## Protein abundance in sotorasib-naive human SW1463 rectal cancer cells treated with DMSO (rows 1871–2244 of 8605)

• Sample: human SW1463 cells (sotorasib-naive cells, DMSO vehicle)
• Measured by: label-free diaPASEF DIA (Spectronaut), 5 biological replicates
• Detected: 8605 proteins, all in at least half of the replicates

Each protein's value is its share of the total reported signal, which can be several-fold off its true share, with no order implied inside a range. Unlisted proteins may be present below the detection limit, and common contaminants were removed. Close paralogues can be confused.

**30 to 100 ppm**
ABCB8 (Mitochondrial potassium channel ATP-binding subunit); ACAD8 (Isobutyryl-CoA dehydrogenase, mitochondrial); ACADS (Short-chain specific acyl-CoA dehydrogenase, mitochondrial); ACOX1 (Peroxisomal acyl-coenzyme A oxidase 1); ACSF3 (Malonate--CoA ligase ACSF3, mitochondrial); ACSL4 (Long-chain-fatty-acid--CoA ligase 4); ACTBL2 (Beta-actin-like protein 2); ADAP1 (Arf-GAP with dual PH domain-containing protein 1); ADCK5 (Uncharacterized aarF domain-containing protein kinase 5); AGL (Glycogen debranching enzyme); AGO2 (Protein argonaute-2); AGTPBP1 (Cytosolic carboxypeptidase 1); ANKHD1 (Ankyrin repeat and KH domain-containing protein 1); ANXA1 (Annexin A1); AP2M1 (AP-2 complex subunit mu); AP3D1 (AP-3 complex subunit delta-1); AP3S1 (AP-3 complex subunit sigma-1); APOO (MICOS complex subunit MIC26); APPL1 (DCC-interacting protein 13-alpha); ARFGAP2 (ADP ribosylation factor GTPase activating protein 2); ARFGEF2 (Brefeldin A-inhibited guanine nucleotide-exchange protein 2); ARHGAP18 (Rho GTPase-activating protein 18); ARHGEF10L (Rho guanine nucleotide exchange factor 10-like protein); ARHGEF2 (Rho guanine nucleotide exchange factor 2).
ARHGEF7 (Rho guanine nucleotide exchange factor 7); ARL2 (ADP-ribosylation factor-like protein 2); ARRB1 (Beta-arrestin-1); ATAD1 (Outer mitochondrial transmembrane helix translocase); ATG3 (Ubiquitin-like-conjugating enzyme ATG3); ATP2B3 (Plasma membrane calcium-transporting ATPase 3); ATP5MC2 (ATP synthase F(0) complex subunit C2, mitochondrial); ATP5MJ (ATP synthase F(0) complex subunit j, mitochondrial); ATP6V0A1 (V-type proton ATPase 116 kDa subunit a 1); ATP6V1E1 (V-type proton ATPase subunit E 1); ATP6V1H (V-type proton ATPase subunit H); BAX (Apoptosis regulator BAX); BIN1 (Myc box-dependent-interacting protein 1); BLTP3A (Bridge-like lipid transfer protein family member 3A); BLVRA (Biliverdin reductase A); BNIP1 (Vesicle transport protein SEC20); BROX (BRO1 domain-containing protein BROX); C8orf82 (UPF0598 protein C8orf82); CAPG (Macrophage-capping protein); CASP6 (Caspase-6); CAST (Calpastatin); CBR4 (3-oxoacyl-[acyl-carrier-protein] reductase); CC2D1A (Coiled-coil and C2 domain-containing protein 1A); CCDC124 (Coiled-coil domain-containing protein 124).
CCDC51 (Mitochondrial potassium channel); CCDC6 (Coiled-coil domain-containing protein 6); CD82 (CD82 antigen); CD9 (CD9 antigen); CDK5 (Cyclin-dependent kinase 5); CDK5RAP3 (CDK5 regulatory subunit-associated protein 3); CEACAM5 (Cell adhesion molecule CEACAM5); CEBPZ (CCAAT/enhancer-binding protein zeta); CHMP5 (Charged multivesicular body protein 5); CISD2 (CDGSH iron-sulfur domain-containing protein 2); CLINT1 (Clathrin interactor 1); CLRN3 (Clarin-3); CMTR1 (Cap-specific mRNA (nucleoside-2'-O-)-methyltransferase 1); CNOT3 (CCR4-NOT transcription complex subunit 3); CNOT9 (CCR4-NOT transcription complex subunit 9); COA3 (Cytochrome c oxidase assembly factor 3 homolog, mitochondrial); COG6 (Conserved oligomeric Golgi complex subunit 6); COMT (Catechol O-methyltransferase); COPS6 (COP9 signalosome complex subunit 6); COQ8A (Atypical kinase COQ8A, mitochondrial); COQ9 (Ubiquinone biosynthesis protein COQ9, mitochondrial); CRIP1 (Cysteine-rich protein 1); CRYZ (Quinone oxidoreductase); CSK (Tyrosine-protein kinase CSK).
CSNK2A2 (Casein kinase II subunit alpha'); CSTF2 (Cleavage stimulation factor subunit 2); CTPS2 (CTP synthase 2); CUTA (Protein CutA); CXADR (Coxsackievirus and adenovirus receptor); CYP27A1 (Sterol 26-hydroxylase, mitochondrial); DBR1 (Lariat debranching enzyme); DCTN3 (Dynactin subunit 3); DDAH2 (Putative hydrolase DDAH2); DDX50 (ATP-dependent RNA helicase DDX50); DDX54 (ATP-dependent RNA helicase DDX54); DDX56 (Probable ATP-dependent RNA helicase DDX56); DERA (Deoxyribose-phosphate aldolase); DERL1 (Derlin-1); DHRS4 (Dehydrogenase/reductase SDR family member 4); DHX16 (Pre-mRNA-splicing factor ATP-dependent RNA helicase DHX16); DHX29 (ATP-dependent RNA helicase DHX29); DIMT1 (Dimethyladenosine transferase); DNAJC19 (Mitochondrial import inner membrane translocase subunit TIM14); DYNLL1 (Dynein light chain 1, cytoplasmic); EARS2 (Nondiscriminating glutamyl-tRNA synthetase EARS2, mitochondrial); ECH1 (Delta(3,5)-Delta(2,4)-dienoyl-CoA isomerase, mitochondrial); EEA1 (Early endosome antigen 1); EHD4 (EH domain-containing protein 4).
ELAC2 (Zinc phosphodiesterase ELAC protein 2); EML2 (Echinoderm microtubule-associated protein-like 2); EMP3 (Epithelial membrane protein 3); EPS8 (Epidermal growth factor receptor kinase substrate 8); ERAL1 (GTPase Era, mitochondrial); ERG28 (Ergosterol biosynthetic protein 28 homolog); ERLEC1 (Endoplasmic reticulum lectin 1); ERLIN1 (Erlin-1); EXOC2 (Exocyst complex component 2); EXOC4 (Exocyst complex component 4); EXOSC10 (Exosome complex component 10); EXOSC2 (Exosome complex component RRP4); EXOSC3 (Exosome complex component RRP40); EXOSC6 (Exosome complex component MTR3); FAAH (Fatty-acid amide hydrolase 1); FAH (Fumarylacetoacetase); FAM98A (Protein FAM98A); FASTKD5 (FAST kinase domain-containing protein 5, mitochondrial); FKBP5 (Peptidyl-prolyl cis-trans isomerase FKBP5); FLOT1 (Flotillin-1); FLOT2 (Flotillin-2); FNDC3A (Fibronectin type-III domain-containing protein 3A); FOXK1 (Forkhead box protein K1); FTSJ3 (pre-rRNA 2'-O-ribose RNA methyltransferase FTSJ3).
FUCA2 (Plasma alpha-L-fucosidase); GALM (Galactose mutarotase); GALNT2 (Polypeptide N-acetylgalactosaminyltransferase 2); GAR1 (H/ACA ribonucleoprotein complex subunit 1); GBE1 (1,4-alpha-glucan-branching enzyme); GCA (Grancalcin); GDA (Guanine deaminase); GGH (Gamma-glutamyl hydrolase); GHITM (Growth hormone-inducible transmembrane protein); GLRX (Glutaredoxin-1); GNB1 (Guanine nucleotide-binding protein G(I)/G(S)/G(T) subunit beta-1); GNPAT (Dihydroxyacetone phosphate acyltransferase); GNS (N-acetylglucosamine-6-sulfatase); GPAA1 (GPI-anchor transamidase component GPAA1); GRPEL1 (GrpE protein homolog 1, mitochondrial); GRWD1 (Glutamate-rich WD repeat-containing protein 1); H1-10 (Histone H1.10); HACD3 (Very-long-chain (3R)-3-hydroxyacyl-CoA dehydratase 3); HARS2 (Histidine--tRNA ligase, mitochondrial); hCG_1984214 (HCG1984214, isoform CRA_a); HEXA (Beta-hexosaminidase subunit alpha); HK2 (Hexokinase-2); HMGCS1 (Hydroxymethylglutaryl-CoA synthase, cytoplasmic); HNF4A (Hepatocyte nuclear factor 4-alpha).
HSDL2 (Hydroxysteroid dehydrogenase-like protein 2); HSPA14 (Heat shock 70 kDa protein 14); HSPA4L (Heat shock 70 kDa protein 4L); IDH3G (Isocitrate dehydrogenase [NAD] subunit gamma, mitochondrial); IGF2R (Cation-independent mannose-6-phosphate receptor); IK (Protein Red); IQCC (IQ domain-containing protein C); IRF2BP2 (Interferon regulatory factor 2-binding protein 2); IST1 (IST1 homolog); KIF2A (Kinesin-like protein KIF2A); KPNA1 (Importin subunit alpha-5); L2HGDH (L-2-hydroxyglutarate dehydrogenase, mitochondrial); LAS1L (Ribosomal biogenesis protein LAS1L); LIN7C (Protein lin-7 homolog C); LRCH1 (Leucine-rich repeat and calponin homology domain-containing protein 1); LSM7 (U6 snRNA-associated Sm-like protein LSm7); LUC7L (Putative RNA-binding protein Luc7-like 1); LYAR (Cell growth-regulating nucleolar protein); LYZ (Lysozyme C); LZTFL1 (Leucine zipper transcription factor-like protein 1); M0R2C6 (serine--tRNA ligase); MAD2L1 (Mitotic spindle assembly checkpoint protein MAD2A); MAIP1 (m-AAA protease-interacting protein 1, mitochondrial); MAP7 (Ensconsin).
MBOAT7 (Membrane-bound acylglycerophosphatidylinositol O-acyltransferase MBOAT7); MEMO1 (Protein MEMO1); METAP2 (Methionine aminopeptidase 2); MMAB (Corrinoid adenosyltransferase MMAB); MRE11 (Double-strand break repair protein MRE11); MRPL12 (Large ribosomal subunit protein bL12m); MRPL2 (Large ribosomal subunit protein uL2m); MRPL23 (Large ribosomal subunit protein uL23m); MRPL24 (Large ribosomal subunit protein uL24m); MRPL39 (Large ribosomal subunit protein mL39); MRPL41 (Large ribosomal subunit protein mL41); MRPL43 (Large ribosomal subunit protein mL43); MRPL49 (Large ribosomal subunit protein mL49); MRPL50 (Large ribosomal subunit protein mL50); MRPS15 (Small ribosomal subunit protein uS15m); MRPS26 (Small ribosomal subunit protein mS26); MSH3 (DNA mismatch repair protein Msh3); MTA1 (Metastasis-associated protein MTA1); MTCH1 (Mitochondrial carrier homolog 1); MTPN (Myotrophin); MYO1C (Unconventional myosin-Ic); MYO5B (Unconventional myosin-Vb); MYO7B (Unconventional myosin-VIIb); NAA25 (N-alpha-acetyltransferase 25, NatB auxiliary subunit).
NAPA (Alpha-soluble NSF attachment protein); NAXD (ATP-dependent (S)-NAD(P)H-hydrate dehydratase); NCSTN (Nicastrin); NDRG3 (Protein NDRG3); NDUFA5 (NADH dehydrogenase [ubiquinone] 1 alpha subcomplex subunit 5); NDUFB3 (NADH dehydrogenase [ubiquinone] 1 beta subcomplex subunit 3); NDUFC2 (NADH dehydrogenase [ubiquinone] 1 subunit C2); NDUFS7 (NADH dehydrogenase [ubiquinone] iron-sulfur protein 7, mitochondrial); NEK9 (Serine/threonine-protein kinase Nek9); NELFB (Negative elongation factor B); NHLRC2 (NHL repeat-containing protein 2); NIBAN2 (Protein Niban 2); NIF3L1 (NIF3-like protein 1); NIT1 (Deaminated glutathione amidase); NOL11 (Nucleolar protein 11); NT5C3A (Cytosolic 5'-nucleotidase 3A); NUBP2 (Cytosolic Fe-S cluster assembly factor NUBP2); NUCB2 (Nucleobindin-2); NUP43 (Nucleoporin Nup43); NUP88 (Nuclear pore complex protein Nup88); OCLN (Occludin); ORMDL1 (ORM1-like protein 1); OS9 (Protein OS-9); OSTF1 (Osteoclast-stimulating factor 1).
OXR1 (Oxidation resistance protein 1); PALS2 (Protein PALS2); PCBD1 (Pterin-4-alpha-carbinolamine dehydratase); PCID2 (PCI domain-containing protein 2); PCNX4 (Pecanex-like protein 4); PDE6D (Retinal rod rhodopsin-sensitive cGMP 3',5'-cyclic phosphodiesterase subunit delta); PDS5A (Sister chromatid cohesion protein PDS5 homolog A); PDS5B (Sister chromatid cohesion protein PDS5 homolog B); PHPT1 (14 kDa phosphohistidine phosphatase); PIGS (GPI-anchor transamidase component PIGS); PIN4 (Peptidyl-prolyl cis-trans isomerase NIMA-interacting 4); PITHD1 (PITH domain-containing protein 1); PITPNB (Phosphatidylinositol transfer protein beta isoform); PLAA (Phospholipase A-2-activating protein); PLPP2 (Phospholipid phosphatase 2); PM20D2 (Xaa-Arg dipeptidase); POFUT1 (GDP-fucose protein O-fucosyltransferase 1); POLA1 (DNA polymerase alpha catalytic subunit); POLR2A (DNA-directed RNA polymerase II subunit RPB1); POLR2F (DNA-directed RNA polymerases I, II, and III subunit RPABC2); POP1 (Ribonucleases P/MRP protein subunit POP1); PPIC (Peptidyl-prolyl cis-trans isomerase C); PPIH (Peptidyl-prolyl cis-trans isomerase H); PPME1 (Protein phosphatase methylesterase 1).
PPP1R21 (Protein phosphatase 1 regulatory subunit 21); PPP3CA (Protein phosphatase 3 catalytic subunit alpha); PPP6C (Serine/threonine-protein phosphatase 6 catalytic subunit); PRKAA1 (5'-AMP-activated protein kinase catalytic subunit alpha-1); PRKACA (cAMP-dependent protein kinase catalytic subunit alpha); PRMT3 (Protein arginine N-methyltransferase 3); PRPSAP1 (Phosphoribosyl pyrophosphate synthase-associated protein 1); PRTFDC1 (Phosphoribosyltransferase domain-containing protein 1); PSAP (Prosaposin); PSIP1 (PC4 and SFRS1-interacting protein); PSMD9 (26S proteasome non-ATPase regulatory subunit 9); PSMG3 (Proteasome assembly chaperone 3); PTAR1 (Protein prenyltransferase alpha subunit repeat-containing protein 1); PTK2 (Focal adhesion kinase 1); PYM1 (Partner of Y14 and mago); QTRT2 (Queuine tRNA-ribosyltransferase accessory subunit 2); RAB18 (Ras-related protein Rab-18); RAD21 (Double-strand-break repair protein rad21 homolog); RBBP5 (Retinoblastoma-binding protein 5); RBM22 (Pre-mRNA-splicing factor RBM22); RBM26 (RNA-binding protein 26); RBM28 (RNA-binding protein 28); RBM3 (RNA-binding protein 3); RDH13 (Retinol dehydrogenase 13).
RECQL (ATP-dependent DNA helicase Q1); RETSAT (All-trans-retinol 13,14-reductase); RHEB (GTP-binding protein Rheb); RHOT2 (Mitochondrial Rho GTPase 2); RIOX2 (Ribosomal oxygenase 2); RNASEH2A (Ribonuclease H2 subunit A); RNF123 (E3 ubiquitin-protein ligase RNF123); ROMO1 (Reactive oxygen species modulator 1); RPAP3 (RNA polymerase II-associated protein 3); RPIA (Ribose-5-phosphate isomerase); RPL7L1 (Ribosomal protein uL30-like); RRM2 (Ribonucleoside-diphosphate reductase subunit M2); RRS1 (Ribosome biogenesis regulatory protein homolog); RTCA (RNA 3'-terminal phosphate cyclase); RUFY1 (RUN and FYVE domain-containing protein 1); S100A16 (Protein S100-A16); SAFB2 (Scaffold attachment factor B2); SAMHD1 (Deoxynucleoside triphosphate triphosphohydrolase SAMHD1); SCRIB (Protein scribble homolog); SCYL1 (N-terminal kinase-like protein); SDF2L1 (Stromal cell-derived factor 2-like protein 1); SDSL (Serine dehydratase-like); SEC23A (Protein transport protein Sec23A); SEC24D (Protein transport protein Sec24D).
SEPHS1 (Selenide, water dikinase 1); SFT2D2 (Vesicle transport protein SFT2B); SI (Sucrase-isomaltase, intestinal); SLC1A4 (Neutral amino acid transporter A); SLC25A1 (Tricarboxylate transport protein, mitochondrial); SLC25A20 (Mitochondrial carnitine/acylcarnitine carrier protein); SLC27A4 (Long-chain fatty acid transport protein 4); SLC29A1 (Equilibrative nucleoside transporter 1); SLC7A6 (Y+L amino acid transporter 2); SLK (STE20-like serine/threonine-protein kinase); SMARCA5 (SWI/SNF-related matrix-associated actin-dependent regulator of chromatin subfamily A member 5); SMIM20 (Small integral membrane protein 20); SNRPF (Small nuclear ribonucleoprotein F); SNW1 (SNW domain-containing protein 1); SNX1 (Sorting nexin-1); SPAG9 (C-Jun-amino-terminal kinase-interacting protein 4); SPCS1 (Signal peptidase complex subunit 1); SPPL2B (Signal peptide peptidase-like 2B); SQLE (Squalene monooxygenase); SRPK1 (SRSF protein kinase 1); SRRM1 (Serine/arginine repetitive matrix protein 1); SRXN1 (Sulfiredoxin-1); SSH3 (Protein phosphatase Slingshot homolog 3); STIM1 (Stromal interaction molecule 1).
STK17A (Serine/threonine-protein kinase 17A); STMN1 (Stathmin); STRN (Striatin); STUB1 (E3 ubiquitin-protein ligase CHIP); STX12 (Syntaxin-12); STX7 (Syntaxin-7); SYNJ2BP (Synaptojanin-2-binding protein); SYVN1 (E3 ubiquitin-protein ligase synoviolin); TAMM41 (Phosphatidate cytidylyltransferase, mitochondrial); TAP1 (Antigen peptide transporter 1); TBC1D15 (TBC1 domain family member 15); TBCB (Tubulin-folding cofactor B); TFB1M (Dimethyladenosine transferase 1, mitochondrial); THOC6 (THO complex subunit 6); THUMPD1 (THUMP domain-containing protein 1); TIGAR (Fructose-2,6-bisphosphatase TIGAR); TMED4 (Transmembrane emp24 domain-containing protein 4); TMED5 (Transmembrane emp24 domain-containing protein 5); TMED7 (Transmembrane emp24 domain-containing protein 7); TMEM70 (Transmembrane protein 70, mitochondrial); TMOD3 (Tropomodulin-3); TOM1L1 (TOM1-like protein 1); TOR1AIP1 (Torsin-1A-interacting protein 1); TRA2A (Transformer-2 protein homolog alpha).
TSNAX (Translin-associated protein X); TSPAN31 (Tetraspanin-31); TTC1 (Tetratricopeptide repeat protein 1); TUBA8 (Tubulin alpha-8 chain); TUBB2A (Tubulin beta-2A chain); TUBGCP2 (Gamma-tubulin complex component 2); TUBGCP3 (Gamma-tubulin complex component 3); TWF2 (Twinfilin-2); UBA3 (NEDD8-activating enzyme E1 catalytic subunit); UBA5 (Ubiquitin-like modifier-activating enzyme 5); UBE2Z (Ubiquitin-conjugating enzyme E2 Z); UBE4A (Ubiquitin conjugation factor E4 A); UBLCP1 (Ubiquitin-like domain-containing CTD phosphatase 1); UBTF (Nucleolar transcription factor 1); UFD1 (Ubiquitin recognition factor in ER-associated degradation protein 1); UNC45A (Protein unc-45 homolog A); USH1C (Harmonin); USP39 (Ubiquitin carboxyl-terminal hydrolase 39); USP48 (Ubiquitin carboxyl-terminal hydrolase 48); UTP18 (U3 small nucleolar RNA-associated protein 18 homolog); UTP20 (Small subunit processome component 20 homolog); UTP4 (U3 small nucleolar RNA-associated protein 4 homolog); VANGL2 (Vang-like protein); VPS26B (Vacuolar protein sorting-associated protein 26B).
VPS4B (Vacuolar protein sorting-associated protein 4B); WASF2 (Actin-binding protein WASF2); WASH3P/WASH2P (Putative WAS protein family homolog 3); WASHC5 (WASH complex subunit 5); WASL (Actin nucleation-promoting factor WASL); WDR4 (tRNA (guanine-N(7)-)-methyltransferase non-catalytic subunit WDR4); WDR75 (WD repeat-containing protein 75); WDR82 (WD repeat-containing protein 82); XPO7 (Exportin-7); XPOT (Exportin-T); YES1 (Tyrosine-protein kinase Yes); YTHDF3 (YTH domain-containing family protein 3); ZC3HAV1 (Zinc finger CCCH-type containing, antiviral 1); ZYX (Zyxin).